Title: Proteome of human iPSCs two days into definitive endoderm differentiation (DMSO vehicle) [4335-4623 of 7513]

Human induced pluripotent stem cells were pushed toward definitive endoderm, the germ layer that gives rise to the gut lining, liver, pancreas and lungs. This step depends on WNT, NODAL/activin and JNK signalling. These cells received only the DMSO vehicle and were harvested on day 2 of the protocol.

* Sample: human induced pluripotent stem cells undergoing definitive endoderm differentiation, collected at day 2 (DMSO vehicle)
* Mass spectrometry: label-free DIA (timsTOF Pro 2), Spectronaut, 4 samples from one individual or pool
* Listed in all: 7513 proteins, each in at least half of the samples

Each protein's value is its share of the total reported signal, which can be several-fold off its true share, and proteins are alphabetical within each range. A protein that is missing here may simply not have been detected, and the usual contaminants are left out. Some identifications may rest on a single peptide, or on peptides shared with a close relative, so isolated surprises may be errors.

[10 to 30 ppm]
gene	description
ABHD11	sn-1-specific diacylglycerol lipase ABHD11
ABHD17B	Alpha/beta hydrolase domain-containing protein 17B
ABHD4	(Lyso)-N-acylphosphatidylethanolamine lipase
ACYP1	Acylphosphatase-1
AGMAT	Guanidino acid hydrolase, mitochondrial
AMMECR1	Nuclear protein AMMECR1
AMMECR1L	AMMECR1-like protein
ANAPC7	Anaphase-promoting complex subunit 7
ANKRD40	Ankyrin repeat domain-containing protein 40
AP4S1	AP-4 complex subunit sigma-1
APH1A	Gamma-secretase subunit APH-1A
ARGLU1	Arginine and glutamate-rich protein 1
ARIH1	E3 ubiquitin-protein ligase ARIH1
ARK2N	Protein ARK2N
ARL4D	ADP-ribosylation factor-like protein 4D
ARMCX4	Armadillo repeat-containing X-linked protein 4
ASB6	Ankyrin repeat and SOCS box protein 6
ATG5	Autophagy protein 5
AVEN	Cell death regulator Aven
AVL9	Late secretory pathway protein AVL9 homolog
BAIAP2L1	BAR/IMD domain-containing adapter protein 2-like 1
BET1L	BET1-like protein
BIRC5	Baculoviral IAP repeat-containing protein 5
BOD1	Biorientation of chromosomes in cell division protein 1
BPHL	Serine hydrolase BPHL
BRMS1	Breast cancer metastasis-suppressor 1
C15orf40	UPF0235 protein C15orf40
CAAP1	Caspase activity and apoptosis inhibitor 1
CAMSAP3	Calmodulin-regulated spectrin-associated protein 3
CAND2	Cullin-associated NEDD8-dissociated protein 2
CASP2	Caspase-2
CASP6	Caspase-6
CCDC97	Coiled-coil domain-containing protein 97
CCNH	Cyclin-H
CD200	OX-2 membrane glycoprotein
CDC25C	M-phase inducer phosphatase 3
CDC27	Cell division cycle protein 27 homolog
CEBPB	CCAAT/enhancer-binding protein beta
CENPH	Centromere protein H
CEP85	Centrosomal protein of 85 kDa
CGAS	Cyclic GMP-AMP synthase
CHAC2	Glutathione-specific gamma-glutamylcyclotransferase 2
CHID1	Chitinase domain-containing protein 1
CHML	Rab proteins geranylgeranyltransferase component A 2
CHN1	N-chimaerin
CIAO3	Cytosolic iron-sulfur assembly component 3
CIDEA	Lipid transferase CIDEA
CIT	Citron Rho-interacting kinase
CLK2	Dual specificity protein kinase CLK2
CNEP1R1	Nuclear envelope phosphatase-regulatory subunit 1
CNOT6L	CCR4-NOT transcription complex subunit 6-like
COPS7B	COP9 signalosome complex subunit 7b
CORO7	Coronin-7
CRIPT	Cysteine-rich PDZ-binding protein
CUSTOS	Protein CUSTOS
CUX1	Protein CASP
CYRIB	CYFIP-related Rac1 interactor B
DAAM1	Disheveled-associated activator of morphogenesis 1
DAPK3	Death-associated protein kinase 3
DCTPP1	dCTP pyrophosphatase 1
DDX55	ATP-dependent RNA helicase DDX55
DDX60L	Probable ATP-dependent RNA helicase DDX60-like
DHPS	Deoxyhypusine synthase
DNAJB12	DnaJ homolog subfamily B member 12
DNAJC15	DnaJ homolog subfamily C member 15
DNAJC21	DnaJ homolog subfamily C member 21
DNM3	Dynamin-3
DOCK2	Dedicator of cytokinesis protein 2
DPY19L3	Protein C-mannosyl-transferase DPY19L3
DTD1	D-aminoacyl-tRNA deacylase 1
DTWD2	tRNA-uridine aminocarboxypropyltransferase 2
EIPR1	EARP and GARP complex-interacting protein 1
EMB	Embigin
EPHX2	Bifunctional epoxide hydrolase 2
ERO1B	ERO1-like protein beta
FAM32A	Protein FAM32A
FBXO38	F-box only protein 38
FKBP11	Peptidyl-prolyl cis-trans isomerase FKBP11
FOXK2	Forkhead box protein K2
FUCA1	Tissue alpha-L-fucosidase
GABARAPL1	Gamma-aminobutyric acid receptor-associated protein-like 1
GABPA	GA-binding protein alpha chain
GATB	Glutamyl-tRNA(Gln) amidotransferase subunit B, mitochondrial
GATM	Glycine amidinotransferase, mitochondrial
GDAP2	Ganglioside-induced differentiation-associated protein 2
GGA3	ADP-ribosylation factor-binding protein GGA3
GLUL	Glutamine synthetase
GNB1L	Guanine nucleotide-binding protein subunit beta-like protein 1
GOLGA5	Golgin subfamily A member 5
GPC6	Glypican-6
GPM6B	Neuronal membrane glycoprotein M6-b
GPR89A/GPR89B	Golgi pH regulator A
GTF2H4	General transcription factor IIH subunit 4
GTPBP6	Putative GTP-binding protein 6
HAGH	Hydroxyacylglutathione hydrolase, mitochondrial
HMGN2	Non-histone chromosomal protein HMG-17
HMMR	Hyaluronan mediated motility receptor
HS2ST1	Heparan sulfate 2-O-sulfotransferase 1
HSF1	Heat shock factor protein 1
HSP90AB4P	Putative heat shock protein HSP 90-beta 4
IFT56	Intraflagellar transport protein 56
IGSF3	Immunoglobulin superfamily member 3
IKBKB	Inhibitor of nuclear factor kappa-B kinase subunit beta
ITGAE	Integrin alpha-E
JADE1	Protein Jade-1
JAM3	Junctional adhesion molecule C
KAT8	Histone acetyltransferase KAT8
KCTD2	BTB/POZ domain-containing protein KCTD2
KDM8	Bifunctional peptidase and arginyl-hydroxylase JMJD5
KLC4	Kinesin light chain 4
KLHDC4	Kelch domain-containing protein 4
KRAS	GTPase KRas
L3MBTL2	Lethal(3)malignant brain tumor-like protein 2
LENG8	Leukocyte receptor cluster member 8
LGALS1	Galectin-1
LIN7A	Protein lin-7 homolog A
LMO7	LIM domain only protein 7
LPIN1	Phosphatidate phosphatase LPIN1
LRCH3	DISP complex protein LRCH3
LRRC20	Leucine-rich repeat-containing protein 20
LRRN1	Leucine-rich repeat neuronal protein 1
LYN	Tyrosine-protein kinase Lyn
LYRM7	Complex III assembly factor LYRM7
MACC1	Metastasis-associated in colon cancer protein 1
MAFF	Transcription factor MafF
MAGED4	Melanoma-associated antigen D4
MAN2C1	Alpha-mannosidase 2C1
MANEA	Glycoprotein endo-alpha-1,2-mannosidase
MAP2K3	Dual specificity mitogen-activated protein kinase kinase 3
MAP3K7	Mitogen-activated protein kinase kinase kinase 7
MAPK14	Mitogen-activated protein kinase 14
MAPK3	Mitogen-activated protein kinase 3
MAPK7	Mitogen-activated protein kinase 7
MAPK9	Mitogen-activated protein kinase 9
MAST1	Microtubule-associated serine/threonine-protein kinase 1
MAZ	Myc-associated zinc finger protein
MCAM	Cell surface glycoprotein MUC18
MCL1	Induced myeloid leukemia cell differentiation protein Mcl-1
MED1	Mediator of RNA polymerase II transcription subunit 1
METTL2A	tRNA N(3)-cytidine methyltransferase METTL2A
METTL2B	tRNA N(3)-cytidine methyltransferase METTL2B
MGAT2	Alpha-1,6-mannosyl-glycoprotein 2-beta-N-acetylglucosaminyltransferase
MNAT1	CDK-activating kinase assembly factor MAT1
MOCS3	Adenylyltransferase and sulfurtransferase MOCS3
MON2	Protein MON2 homolog
MORF4L1	Mortality factor 4-like protein 1
MRPL55	Large ribosomal subunit protein mL55
MRPS18C	Small ribosomal subunit protein bS18m
MRS2	Magnesium transporter MRS2 homolog, mitochondrial
MSTO1	Protein misato homolog 1
MTERF3	Transcription termination factor 3, mitochondrial
MTIF2	Translation initiation factor IF-2, mitochondrial
MTX3	Metaxin-3
N4BP1	NEDD4-binding protein 1
NAA16	N-alpha-acetyltransferase 16, NatA auxiliary subunit
NAA40	N-alpha-acetyltransferase 40
NATD1	Protein NATD1
NCAPD3	Condensin-2 complex subunit D3
NCKIPSD	NCK-interacting protein with SH3 domain
NCOR1	Nuclear receptor corepressor 1
NCOR2	Nuclear receptor corepressor 2
NDUFB8	NADH dehydrogenase [ubiquinone] 1 beta subcomplex subunit 8, mitochondrial
NFYB	Nuclear transcription factor Y subunit beta
NISCH	Nischarin
NOL8	Nucleolar protein 8
NOTCH3	Neurogenic locus notch homolog protein 3
NOVA1	RNA-binding protein Nova-1
NPEPL1	Probable aminopeptidase NPEPL1
NR2C1	Nuclear receptor subfamily 2 group C member 1
NT5DC3	5'-nucleotidase domain-containing protein 3
OGFR	Opioid growth factor receptor
ORC1	Origin recognition complex subunit 1
ORMDL1	ORM1-like protein 1
PAAT	ATPase PAAT
PCBP4	Poly(rC)-binding protein 4
PDE6D	Retinal rod rhodopsin-sensitive cGMP 3',5'-cyclic phosphodiesterase subunit delta
PDLIM4	PDZ and LIM domain protein 4
PEX16	Peroxisomal membrane protein PEX16
PIGK	GPI-anchor transamidase
PIK3R3	Phosphatidylinositol 3-kinase regulatory subunit gamma
PKP2	Plakophilin-2
PNPLA6	Patatin-like phospholipase domain-containing protein 6
POLI	DNA polymerase iota
POLR1F	DNA-directed RNA polymerase I subunit RPA43
POLR3E	DNA-directed RNA polymerase III subunit RPC5
PPIC	Peptidyl-prolyl cis-trans isomerase C
PPIP5K1	Inositol hexakisphosphate and diphosphoinositol-pentakisphosphate kinase 1
PPP1R18	Phostensin
PPP2CB	Serine/threonine-protein phosphatase 2A catalytic subunit beta isoform
PRELID3B	PRELI domain containing protein 3B
PRMT7	Protein arginine N-methyltransferase 7
PROSER2	Proline and serine-rich protein 2
PRUNE1	Exopolyphosphatase PRUNE1
PTGIS	Prostacyclin synthase
Q499Y3	Putative uncharacterized protein C10orf88-like
R3HCC1	R3H and coiled-coil domain-containing protein 1
RAB3D	Ras-related protein Rab-3D
RAB43	Ras-related protein Rab-43
RABGAP1	Rab GTPase-activating protein 1
RANBP10	Ran-binding protein 10
RBBP9	Serine hydrolase RBBP9
RBMX2	RNA-binding motif protein, X-linked 2
RBMXL1	RNA binding motif protein, X-linked-like-1
RECQL5	ATP-dependent DNA helicase Q5
REPIN1	DNA-binding protein REPIN1
RFX1	MHC class II regulatory factor RFX1
RIC8B	Chaperone Ric-8B
RMDN3	Regulator of microtubule dynamics protein 3
RMND1	Required for meiotic nuclear division protein 1 homolog
RNF31	E3 ubiquitin-protein ligase RNF31
RPL22L1	Ribosomal protein eL22-like
RPP40	Ribonuclease P protein subunit p40
RPRD2	Regulation of nuclear pre-mRNA domain-containing protein 2
RPS6KA3	Ribosomal protein S6 kinase alpha-3
RPUSD2	Pseudouridylate synthase RPUSD2
RRAGD	Ras-related GTP-binding protein D
SAP130	Histone deacetylase complex subunit SAP130
SBDS	Ribosome maturation protein SBDS
SDF4	45 kDa calcium-binding protein
SENP6	Sentrin-specific protease 6
SHKBP1	SH3KBP1-binding protein 1
SIRT1	NAD-dependent protein deacetylase sirtuin-1
SIRT5	NAD-dependent protein deacylase sirtuin-5, mitochondrial
SLC43A3	Equilibrative nucleobase transporter 1
SLC4A2	Anion exchange protein 2
SLC9A1	Sodium/hydrogen exchanger 1
SMG9	Nonsense-mediated mRNA decay factor SMG9
SNAP47	Synaptosomal-associated protein 47
SORT1	Sortilin
SPAG5	Sperm-associated antigen 5
SPAG7	Sperm-associated antigen 7
SPC25	Kinetochore protein Spc25
SPEG	Striated muscle preferentially expressed protein kinase
SPINDOC	Spindlin interactor and repressor of chromatin-binding protein
SQSTM1	Sequestosome-1
SSH3	Protein phosphatase Slingshot homolog 3
STAT2	Signal transducer and activator of transcription 2
STK4	Serine/threonine-protein kinase 4
STX18	Syntaxin-18
STXBP4	Syntaxin-binding protein 4
SURF1	Surfeit locus protein 1
SUV39H2	Histone-lysine N-methyltransferase SUV39H2
SUZ12	Polycomb protein SUZ12
TAF6L	TAF6-like RNA polymerase II p300/CBP-associated factor-associated factor 65 kDa subunit 6L
TAF7	Transcription initiation factor TFIID subunit 7
TBC1D22A	TBC1 domain family member 22A
TBC1D9B	TBC1 domain family member 9B
TCF7	Transcription factor 7
TCTN3	Tectonic-3
TDRKH	Tudor and KH domain-containing protein
TENM3	Teneurin-3
THAP11	THAP domain-containing protein 11
THBS1	Thrombospondin-1
THEMIS2	Protein THEMIS2
THNSL1	Threonine synthase-like 1
TIMM17A	Mitochondrial import inner membrane translocase subunit Tim17-A
TLK2	Serine/threonine-protein kinase tousled-like 2
TMEM11	Transmembrane protein 11, mitochondrial
TMEM128	Transmembrane protein 128
TMEM258	Dolichyl-diphosphooligosaccharide--protein glycosyltransferase subunit TMEM258
TMEM68	DGAT1/2-independent enzyme synthesizing storage lipids
TMX4	Thioredoxin-related transmembrane protein 4
TNFAIP8	Tumor necrosis factor alpha-induced protein 8
TOM1L2	TOM1-like protein 2
TOMM22	Mitochondrial import receptor subunit TOM22 homolog
TRIM59	Tripartite motif-containing protein 59
TSTD2	Thiosulfate sulfurtransferase/rhodanese-like domain-containing protein 2
TTC21B	Tetratricopeptide repeat protein 21B
TUT1	Speckle targeted PIP5K1A-regulated poly(A) polymerase
URM1	Ubiquitin-related modifier 1
USP16	Ubiquitin carboxyl-terminal hydrolase 16
USP4	Ubiquitin carboxyl-terminal hydrolase 4
USP46	Ubiquitin carboxyl-terminal hydrolase 46
UXS1	UDP-glucuronic acid decarboxylase 1
UXT	Protein UXT
VGF	Neurosecretory protein VGF
VPS36	Vacuolar protein-sorting-associated protein 36
VPS53	Vacuolar protein sorting-associated protein 53 homolog
VPS8	Vacuolar protein sorting-associated protein 8 homolog
VRK2	Serine/threonine-protein kinase VRK2
WASHC2A	WASH complex subunit 2A
WDR11	WD repeat-containing protein 11
WNK2	Serine/threonine-protein kinase WNK2
YBEY	Endoribonuclease YbeY
YIPF5	Protein YIPF5
ZBTB17	Zinc finger and BTB domain-containing protein 17
ZDHHC13	Palmitoyltransferase ZDHHC13
ZNF143	Zinc finger protein 143
ZNF66	Zinc finger protein 66